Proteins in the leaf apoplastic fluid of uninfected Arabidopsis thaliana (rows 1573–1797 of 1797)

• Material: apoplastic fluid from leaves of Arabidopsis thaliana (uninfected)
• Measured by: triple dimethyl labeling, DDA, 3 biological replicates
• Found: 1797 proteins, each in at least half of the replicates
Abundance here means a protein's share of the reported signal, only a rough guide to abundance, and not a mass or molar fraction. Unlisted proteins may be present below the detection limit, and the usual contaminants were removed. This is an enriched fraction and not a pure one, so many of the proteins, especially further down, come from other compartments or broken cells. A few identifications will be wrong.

1573. PHOT2 (Phototropin-2) — 5.4 ppm, annotated in: cell membrane
1574. PHB3 (Prohibitin-3, mitochondrial) — 5.4 ppm, annotated in: cell membrane and mitochondrion
1575. FOLB1 (Dihydroneopterin aldolase 1) — 5.4 ppm
1576. PYRE-F (Uridine 5'-monophosphate synthase) — 5.3 ppm
1577. SOT16 (Cytosolic sulfotransferase 16) — 5.3 ppm, annotated in: cytoplasm
1578. At1g27030 (2-oxoadipate dioxygenase/decarboxylase) — 5.3 ppm
1579. GSTU18 (Glutathione S-transferase U18) — 5.2 ppm, annotated in: cytoplasm and cytosol
1580. ALY3 (THO complex subunit 4C) — 5.2 ppm, annotated in: nucleus and nucleoplasm
1581. GEK1 (D-aminoacyl-tRNA deacylase) — 5.2 ppm, annotated in: nucleus and cytoplasm
1582. RPN6 (26S proteasome non-ATPase regulatory subunit 11 homolog) — 5.2 ppm
1583. At4g03200 (Catalytics) — 5.2 ppm
1584. At3g18860 (AT3g18860/MCB22_3) — 5.1 ppm
1585. XTH18/XTH17 (Probable xyloglucan endotransglucosylase/hydrolase protein 18) — 5.1 ppm, annotated in: secreted and cell wall
1586. At3g15020 (Malate dehydrogenase 2, mitochondrial) — 5.1 ppm, annotated in: mitochondrion
1587. SBT2.6 (Subtilisin-like protease SBT2.6) — 5.1 ppm, annotated in: secreted
1588. PAF2 (Proteasome subunit alpha type-1-B) — 5.1 ppm, annotated in: cytoplasm and nucleus
1589. MVP1 (Inactive GDSL esterase/lipase-like protein 25) — 5 ppm, annotated in: vacuole and endoplasmic reticulum
1590. At5g02050 (At5g02050) — 5 ppm
1591. EXO (Protein EXORDIUM) — 4.9 ppm, annotated in: secreted and extracellular space
1592. At3g50560 (AT3g50560/T20E23_160) — 4.9 ppm
1593. UGT78D2/UGT78D1 (Flavonol 3-O-glucosyltransferase) — 4.9 ppm
1594. ACO4 (1-aminocyclopropane-1-carboxylate oxidase 4) — 4.8 ppm
1595. SCPL9 (Serine carboxypeptidase-like 9) — 4.8 ppm, annotated in: secreted
1596. At2g29310 (Tropinone reductase homolog At2g29310) — 4.8 ppm
1597. RPS2B/RPS2A (Small ribosomal subunit protein uS5y/uS5u/uS5v) — 4.8 ppm
1598. At2g43610 (Endochitinase At2g43610) — 4.7 ppm
1599. TPK1/TPK2 (Thiamine pyrophosphokinase 1) — 4.7 ppm, annotated in: cytoplasm and cytosol
1600. At5g44410 (Berberine bridge enzyme-like 27) — 4.7 ppm, annotated in: secreted and cell wall
1601. At1g28680 (Anthranilate N-hydroxycinnamoyl/benzoyltransferase, putative) — 4.7 ppm
1602. UPP (Uracil phosphoribosyltransferase, chloroplastic) — 4.7 ppm, annotated in: plastid and chloroplast
1603. SYP22/SYP23 (Syntaxin-22) — 4.6 ppm, annotated in: prevacuolar compartment membrane and vacuole
1604. CHS (Chalcone synthase) — 4.6 ppm
1605. EXPA6 (Expansin-A6) — 4.6 ppm, annotated in: secreted and cell wall
1606. HISN7 (Bifunctional phosphatase IMPL2, chloroplastic) — 4.5 ppm, annotated in: plastid and chloroplast
1607. PFD3 (Prefoldin subunit 3) — 4.5 ppm, annotated in: cytoplasm and nucleus
1608. CLPP2 (ATP-dependent Clp protease proteolytic subunit 2, mitochondrial) — 4.5 ppm, annotated in: mitochondrion
1609. SYP71 (Syntaxin-71) — 4.5 ppm, annotated in: membrane
1610. RPT2A/RPT2B (26S proteasome regulatory subunit 4 homolog A) — 4.5 ppm, annotated in: cytoplasm and p-body
1611. PFD5 (Prefoldin subunit 5) — 4.5 ppm, annotated in: cytoplasm and nucleus
1612. At5g19150 (ATP-dependent (S)-NAD(P)H-hydrate dehydratase) — 4.5 ppm, annotated in: plastid and chloroplast
1613. GRXC5 (Glutaredoxin-C5, chloroplastic) — 4.5 ppm, annotated in: plastid and chloroplast
1614. UGD3/UGD4 (UDP-glucose 6-dehydrogenase 3) — 4.5 ppm
1615. At3g56130 (Biotin/lipoyl attachment domain-containing protein) — 4.4 ppm
1616. SYNC1 (Asparagine--tRNA ligase, cytoplasmic 1) — 4.4 ppm, annotated in: cytoplasm and cytosol
1617. At3g17770 (At3g17770) — 4.4 ppm
1618. UGT74B1 (UDP-glycosyltransferase 74B1) — 4.4 ppm
1619. ICDH (Peroxisomal isocitrate dehydrogenase [NADP]) — 4.4 ppm, annotated in: peroxisome
1620. ATJ2/ATJ3 (Chaperone protein dnaJ 2) — 4.3 ppm, annotated in: membrane
1621. MDB19.14 (Alpha glucosidase-like protein) — 4.3 ppm
1622. RPS11C (Small ribosomal subunit protein uS17x) — 4.2 ppm, annotated in: cytoplasm
1623. WDL4 (Protein WVD2-like 4) — 4.2 ppm, annotated in: cytoplasm and cytoskeleton
1624. NSH3 (Nucleoside hydrolase 3) — 4.2 ppm, annotated in: secreted and extracellular space
1625. PMR5 (Protein PMR5) — 4.2 ppm, annotated in: membrane
1626. F13M23.290 (Acid phosphatase-like protein) — 4.1 ppm
1627. LECRK82 (L-type lectin-domain containing receptor kinase VIII.2) — 4.1 ppm, annotated in: cell membrane
1628. T30F21.21 (F3F9.4) — 4 ppm
1629. NAP1;3 (Nucleosome assembly protein 1;3) — 4 ppm, annotated in: nucleus and cytoplasm
1630. At4g16060 (Uncharacterized protein) — 4 ppm
1631. RAF1.1 (Rubisco accumulation factor 1.1, chloroplastic) — 4 ppm, annotated in: plastid and chloroplast
1632. At2g37690 (AIR carboxylase) — 4 ppm
1633. PORB/PORA (Protochlorophyllide reductase B, chloroplastic) — 4 ppm, annotated in: plastid and chloroplast
1634. At5g58200 (Calcineurin-like metallo-phosphoesterase superfamily protein) — 4 ppm
1635. NATA1 (L-ornithine N5-acetyltransferase NATA1) — 3.9 ppm
1636. At1g20030 (At1g20030) — 3.9 ppm
1637. PPOX2 (Pyridoxine/pyridoxamine 5'-phosphate oxidase 2) — 3.9 ppm
1638. At2g35450 (Catalytic/ hydrolase) — 3.9 ppm
1639. RPN9A (26S proteasome non-ATPase regulatory subunit 13 homolog A) — 3.9 ppm
1640. CYSD1 (Bifunctional L-3-cyanoalanine synthase/cysteine synthase D1) — 3.9 ppm, annotated in: cytoplasm
1641. RPN5A/RPN5B (26S proteasome non-ATPase regulatory subunit 12 homolog A) — 3.8 ppm, annotated in: cytoplasm and nucleus
1642. MAPDA (N6-mAMP deaminase) — 3.8 ppm, annotated in: cytoplasm and cytosol
1643. At4g28706 (At4g29227) — 3.8 ppm
1644. FKBP19 (Peptidyl-prolyl cis-trans isomerase FKBP19, chloroplastic) — 3.7 ppm, annotated in: plastid and chloroplast
1645. At1g60070 (AP-1 complex subunit gamma-2) — 3.7 ppm, annotated in: Golgi and cytoplasmic vesicle
1646. At2g21870 (Probable ATP synthase 24 kDa subunit, mitochondrial) — 3.6 ppm, annotated in: mitochondrion
1647. DAPF (Diaminopimelate epimerase, chloroplastic) — 3.6 ppm, annotated in: plastid and chloroplast
1648. DJ1A (Protein DJ-1 homolog A) — 3.6 ppm, annotated in: cytoplasm and cytosol
1649. RPT1A (26S proteasome regulatory subunit 7 homolog A) — 3.6 ppm, annotated in: cytoplasm and nucleus
1650. RPN12A (26S proteasome non-ATPase regulatory subunit 8 homolog A) — 3.6 ppm
1651. NIC1 (Nicotinamidase 1) — 3.6 ppm
1652. RH56/RH15 (DEAD-box ATP-dependent RNA helicase 56) — 3.5 ppm, annotated in: nucleus
1653. MCD7.8 (Pyruvate kinase) — 3.5 ppm
1654. At5g09620 (Octicosapeptide/Phox/Bem1p family protein) — 3.5 ppm
1655. SYP121 (Syntaxin-121) — 3.5 ppm, annotated in: cell membrane and Golgi
1656. CWINV6 (Beta-fructofuranosidase, insoluble isoenzyme CWINV6) — 3.5 ppm, annotated in: secreted and extracellular space
1657. At1g05835 (Uncharacterized protein At1g05835) — 3.5 ppm
1658. At3g53970 (Probable proteasome inhibitor) — 3.5 ppm
1659. CYP18-2 (Peptidyl-prolyl cis-trans isomerase CYP18-2) — 3.5 ppm, annotated in: cytoplasm
1660. PER37 (Peroxidase 37) — 3.5 ppm, annotated in: secreted and vacuole
1661. At1g78260 (RNA-binding (RRM/RBD/RNP motifs) family protein) — 3.5 ppm
1662. AGD12 (ADP-ribosylation factor GTPase-activating protein AGD12) — 3.4 ppm, annotated in: Golgi and cell membrane
1663. GRXC1 (Glutaredoxin-C1) — 3.4 ppm, annotated in: cytoplasm
1664. At5g13030 (Selenoprotein O) — 3.4 ppm
1665. At3g19990 (At3g19990) — 3.4 ppm
1666. HO1 (Heme oxygenase 1, chloroplastic) — 3.4 ppm, annotated in: plastid and chloroplast
1667. At4g09040 (RNA-binding (RRM/RBD/RNP motifs) family protein) — 3.3 ppm
1668. REM1.4 (Remorin 1.4) — 3.3 ppm
1669. At1g09980 (Putative serine esterase family protein) — 3.3 ppm
1670. At1g74910 (ADP-glucose pyrophosphorylase family protein) — 3.2 ppm
1671. OSM34 (Osmotin-like protein OSM34) — 3.2 ppm
1672. RPL35AA/RPL35AC/RPL35AB/… (Large ribosomal subunit protein eL33w) — 3.2 ppm
1673. At4g02860 (Phenazine biosynthesis PhzC/PhzF protein) — 3.2 ppm
1674. NSF (Vesicle-fusing ATPase) — 3.1 ppm, annotated in: cytoplasm
1675. ISPG (4-hydroxy-3-methylbut-2-en-1-yl diphosphate synthase (ferredoxin), chloroplastic) — 3.1 ppm, annotated in: plastid and chloroplast
1676. TSN1 (Ribonuclease TUDOR 1) — 3.1 ppm, annotated in: cytoplasm and cytoplasmic granule
1677. RGP5 (Probable UDP-arabinopyranose mutase 5) — 3.1 ppm, annotated in: cytoplasm and cytosol
1678. SUR1 (S-alkyl-thiohydroximate lyase SUR1) — 3.1 ppm
1679. APX3/APX5 (L-ascorbate peroxidase 3) — 3.1 ppm, annotated in: peroxisome and glyoxysome membrane
1680. At5g21060 (Homoserine dehydrogenase) — 3.1 ppm
1681. T8B10_110 (At3g60450) — 3.1 ppm
1682. PSB27-1 (Photosystem II repair protein PSB27-H1, chloroplastic) — 3.1 ppm, annotated in: plastid and chloroplast
1683. PMAT1 (Phenolic glucoside malonyltransferase 1) — 3.1 ppm
1684. At5g11900 (Translation machinery-associated protein 22) — 3 ppm
1685. At5g19100 (Eukaryotic aspartyl protease family protein) — 3 ppm
1686. ACBP4 (Acyl-CoA-binding domain-containing protein 4) — 3 ppm, annotated in: cytoplasm
1687. DSK2B (Ubiquitin domain-containing protein DSK2b) — 3 ppm, annotated in: nucleus and cytoplasm
1688. WAK2/WAK1/WAK4/… (Wall-associated receptor kinase 2) — 3 ppm, annotated in: membrane
1689. IGMT4/IGMT2/IGMT3/… (Indole glucosinolate O-methyltransferase 4) — 3 ppm
1690. HSP90-7 (Endoplasmin homolog) — 3 ppm, annotated in: endoplasmic reticulum
1691. At2g42690 (Phospholipase A1-IIdelta) — 3 ppm, annotated in: cytoplasm
1692. PAP9 (Probable inactive purple acid phosphatase 9) — 3 ppm, annotated in: secreted
1693. CRK14 (Cysteine-rich receptor-like protein kinase 14) — 2.9 ppm, annotated in: membrane
1694. DJ1E (DJ-1 protein homolog E) — 2.9 ppm
1695. FSD2 (Superoxide dismutase [Fe] 2, chloroplastic) — 2.8 ppm, annotated in: plastid and chloroplast
1696. F14L17.20 (F14L17.20 protein) — 2.8 ppm
1697. At5g47330 (Alpha/beta-Hydrolases superfamily protein) — 2.8 ppm
1698. TOPP6 (Serine/threonine-protein phosphatase PP1 isozyme 6) — 2.8 ppm, annotated in: nucleus and cytoplasm
1699. GLL22 (GDSL esterase/lipase 22) — 2.8 ppm, annotated in: secreted
1700. At1g66250 (Glucan endo-1,3-beta-glucosidase 2) — 2.7 ppm, annotated in: cell membrane
1701. At5g17000 (2-alkenal reductase [NAD(P)(+)]) — 2.7 ppm
1702. At1g55090 (Glutamine-dependent NAD(+) synthetase) — 2.7 ppm
1703. At3g16190 (Probable inactive nicotinamidase At3g16190) — 2.7 ppm
1704. ALPHA-ADR/ALPHAC-AD (AP-2 complex subunit alpha-1) — 2.7 ppm, annotated in: membrane and coated pit
1705. RFS5 (Probable galactinol--sucrose galactosyltransferase 5) — 2.7 ppm
1706. ACX1.2 (Putative peroxisomal acyl-coenzyme A oxidase 1.2) — 2.7 ppm, annotated in: peroxisome
1707. At1g28350/At2g33840 (Tyrosine--tRNA ligase 2, cytoplasmic) — 2.7 ppm, annotated in: cytoplasm and cytosol
1708. RGLG4 (E3 ubiquitin-protein ligase RGLG4) — 2.7 ppm, annotated in: cytoplasm and nucleus
1709. AKHSDH1 (Bifunctional aspartokinase/homoserine dehydrogenase 1, chloroplastic) — 2.6 ppm, annotated in: plastid and chloroplast
1710. GPX2 (Probable glutathione peroxidase 2) — 2.6 ppm, annotated in: cytoplasm and cytosol
1711. SD16 (Receptor-like serine/threonine-protein kinase SD1-6) — 2.6 ppm, annotated in: cell membrane
1712. BON2/BON1 (Protein BONZAI 2) — 2.6 ppm, annotated in: cell membrane
1713. PAT1 (Anthranilate phosphoribosyltransferase, chloroplastic) — 2.6 ppm, annotated in: plastid and chloroplast
1714. At5g13450 (ATP synthase subunit O, mitochondrial) — 2.6 ppm, annotated in: mitochondrion
1715. CHI3 (Probable chalcone--flavanone isomerase 3) — 2.6 ppm
1716. At4g21105 (Cytochrome-c oxidase/ electron carrier) — 2.5 ppm
1717. F4P13.13 (Glucose-6-phosphate 1-epimerase) — 2.5 ppm
1718. RABB1C (Ras-related protein RABB1c) — 2.5 ppm, annotated in: cell membrane
1719. TPC1 (Two pore calcium channel protein 1) — 2.5 ppm, annotated in: vacuole
1720. PAP8 (Purple acid phosphatase 8) — 2.4 ppm, annotated in: secreted
1721. ELI5 (Phenylacetaldehyde synthase) — 2.4 ppm
1722. At4g39830 (L-ascorbate oxidase) — 2.4 ppm
1723. CAD4 (Cinnamyl alcohol dehydrogenase 4) — 2.4 ppm
1724. UP3 (Stress-response A/B barrel domain-containing protein UP3) — 2.4 ppm, annotated in: peroxisome
1725. At4g36440 (G-protein coupled receptor) — 2.3 ppm
1726. F20D22.6 (Protein-synthesizing GTPase) — 2.3 ppm
1727. EPSIN2/EPSIN3 (Clathrin interactor EPSIN 2) — 2.3 ppm, annotated in: Golgi and cytoplasmic vesicle
1728. MAP65-1 (65-kDa microtubule-associated protein 1) — 2.3 ppm, annotated in: nucleus and cytoplasm
1729. DDB1A/DDB1B (DNA damage-binding protein 1a) — 2.2 ppm, annotated in: cytoplasm and nucleus
1730. NHX1/NHX2 (Sodium/hydrogen exchanger 1) — 2.2 ppm, annotated in: vacuole and endoplasmic reticulum
1731. GSTU16 (Glutathione S-transferase U16) — 2.1 ppm, annotated in: cytoplasm and cytosol
1732. At4g13720 (Inosine triphosphate pyrophosphatase) — 2.1 ppm, annotated in: cytoplasm
1733. At1g60420 (Probable nucleoredoxin 1) — 2.1 ppm
1734. PFK1 (ATP-dependent 6-phosphofructokinase 1) — 2.1 ppm, annotated in: cytoplasm
1735. CCD1 (Carotenoid 9,10(9',10')-cleavage dioxygenase 1) — 2.1 ppm, annotated in: cytoplasm
1736. SYT5 (Synaptotagmin-5) — 2.1 ppm, annotated in: membrane
1737. F11C1_110 (Anthranilate N-hydroxycinnamoyl/benzoyltransferase-like protein) — 2.1 ppm
1738. At1g53430/At1g53440 (Probable LRR receptor-like serine/threonine-protein kinase At1g53430) — 2 ppm, annotated in: membrane
1739. ECT2/ECT4 (YTH domain-containing protein ECT2) — 2 ppm, annotated in: cytoplasm and nucleus
1740. At1g06900 (Nardilysin-like) — 1.9 ppm
1741. At1g22280 (Probable protein phosphatase 2C 9) — 1.9 ppm, annotated in: nucleus
1742. T19K24.16 (At5g44730) — 1.9 ppm
1743. PFD4 (Prefoldin subunit 4) — 1.9 ppm, annotated in: cytoplasm and nucleus
1744. QCR7-1 (Cytochrome b-c1 complex subunit 7-1, mitochondrial) — 1.9 ppm, annotated in: mitochondrion
1745. At1g21630 (Calcium-binding EF hand family protein) — 1.9 ppm
1746. ISA1 (Isoamylase 1, chloroplastic) — 1.9 ppm, annotated in: plastid and chloroplast
1747. At1g20880 (RNA-binding (RRM/RBD/RNP motifs) family protein) — 1.9 ppm
1748. At4g28400 (Probable protein phosphatase 2C 58) — 1.9 ppm
1749. SEC31B (Protein transport protein SEC31 homolog B) — 1.8 ppm, annotated in: Golgi and endoplasmic reticulum
1750. At3g53010 (Carbohydrate esterase, putative (DUF303)) — 1.8 ppm
1751. At2g27500 (Glucan endo-1,3-beta-glucosidase 14) — 1.8 ppm, annotated in: cell membrane and secreted
1752. DABB1 (Stress-response A/B barrel domain-containing protein DABB1) — 1.8 ppm, annotated in: cytoplasm and cytosol
1753. JOX2 (Jasmonate-induced oxygenase 2) — 1.8 ppm
1754. GAD4/GAD3 (Glutamate decarboxylase 4) — 1.8 ppm
1755. NFS2 (Cysteine desulfurase 1, chloroplastic) — 1.8 ppm, annotated in: plastid and chloroplast
1756. VCS (Enhancer of mRNA-decapping protein 4) — 1.8 ppm, annotated in: cytoplasm and p-body
1757. At4g17470 (Alpha/beta-Hydrolases superfamily protein) — 1.8 ppm
1758. NMT3 (Phosphoethanolamine N-methyltransferase 3) — 1.7 ppm, annotated in: cytoplasm
1759. At5g19110 (Eukaryotic aspartyl protease family protein) — 1.7 ppm
1760. BTR1 (Protein BTR1) — 1.7 ppm, annotated in: cytoplasm
1761. XTH33 (Probable xyloglucan endotransglucosylase/hydrolase protein 33) — 1.7 ppm, annotated in: secreted and cell wall
1762. PDIL1-3 (Protein disulfide isomerase-like 1-3) — 1.7 ppm, annotated in: endoplasmic reticulum
1763. NTF2 (Nuclear transport factor 2) — 1.7 ppm, annotated in: cytoplasm and nucleus
1764. PCR1 (Protein PLANT CADMIUM RESISTANCE 1) — 1.7 ppm, annotated in: cell membrane
1765. FFC (Signal recognition particle subunit SRP54, chloroplastic) — 1.7 ppm, annotated in: plastid and chloroplast
1766. DHAR2 (Glutathione S-transferase DHAR2) — 1.6 ppm, annotated in: cytoplasm and cytosol
1767. At1g74320 (Probable choline kinase 2) — 1.6 ppm
1768. EIF(ISO)4G1 (Eukaryotic translation initiation factor isoform 4G-1) — 1.6 ppm
1769. UGT89C1 (Flavonol 7-O-rhamnosyltransferase) — 1.6 ppm
1770. GSTL1 (Glutathione S-transferase L1) — 1.6 ppm, annotated in: cytoplasm and cytosol
1771. EXL1 (Protein EXORDIUM-like 1) — 1.6 ppm, annotated in: secreted and extracellular space
1772. SBT4.14 (Subtilisin-like protease SBT4.14) — 1.5 ppm
1773. At4g01897 (At4g01897) — 1.5 ppm
1774. CXE8 (Probable carboxylesterase 8) — 1.5 ppm
1775. UGT75D1 (UDP-glycosyltransferase 75D1) — 1.4 ppm
1776. PFP-ALPHA1/PFP-ALPHA2 (Pyrophosphate--fructose 6-phosphate 1-phosphotransferase subunit alpha 1) — 1.4 ppm, annotated in: cytoplasm
1777. IRK (Probable LRR receptor-like serine/threonine-protein kinase IRK) — 1.4 ppm, annotated in: cell membrane
1778. AHA2 (ATPase 2, plasma membrane-type) — 1.4 ppm, annotated in: cell membrane
1779. ILL4 (IAA-amino acid hydrolase ILR1-like 4) — 1.4 ppm, annotated in: endoplasmic reticulum
1780. PDIL1-6 (Protein disulfide isomerase-like 1-6) — 1.3 ppm, annotated in: endoplasmic reticulum
1781. MJG14.7 (At5g37070) — 1.3 ppm
1782. UGT74F2/UGT74F1 (UDP-glycosyltransferase 74F2) — 1.3 ppm
1783. PPA4/PPA3 (Soluble inorganic pyrophosphatase 4) — 1.3 ppm, annotated in: cytoplasm
1784. AIM1 (Peroxisomal fatty acid beta-oxidation multifunctional protein AIM1) — 1.3 ppm, annotated in: peroxisome
1785. At1g12460 (Probable LRR receptor-like serine/threonine-protein kinase At1g12460) — 1.3 ppm, annotated in: cell membrane
1786. PSBS (Photosystem II 22 kDa protein, chloroplastic) — 1.3 ppm, annotated in: plastid and chloroplast
1787. At1g75280 (Isoflavone reductase homolog P3) — 1.2 ppm, annotated in: cytoplasm
1788. LECRK43 (L-type lectin-domain containing receptor kinase IV.3) — 1.1 ppm, annotated in: cell membrane
1789. GLCNAC1PUT2/GLCNAC1PUT1 (UDP-N-acetylglucosamine diphosphorylase 2) — 1.1 ppm, annotated in: cytoplasm
1790. D14 (Strigolactone esterase D14) — 1.1 ppm, annotated in: cytoplasm and nucleus
1791. F-ATMBP (Myrosinase-binding protein 2) — 1 ppm
1792. PAL1/PAL3/PAL4 (Phenylalanine ammonia-lyase 1) — 1 ppm, annotated in: cytoplasm
1793. SCPL27 (Serine carboxypeptidase-like 27) — 0.84 ppm, annotated in: secreted
1794. At4g34150 (At4g34150) — 0.77 ppm
1795. MES9 (Methylesterase 9) — 0.43 ppm
1796. MIK2 (MDIS1-interacting receptor like kinase 2) — 0.4 ppm, annotated in: cell membrane
1797. LIP2 (Triacylglycerol lipase 2) — 0.23 ppm, annotated in: secreted